EOG090X0A8E – Coatomer subunit epsilon, Daphnia magna

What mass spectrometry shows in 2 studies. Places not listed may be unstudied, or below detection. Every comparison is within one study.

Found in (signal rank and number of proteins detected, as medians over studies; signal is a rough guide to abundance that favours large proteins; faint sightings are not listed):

gut  rank 1400 of 5000 (1 study)
whole organism  rank 980 of 2300 (1 study)
whole body  rank 1500 of 4400 (1 study)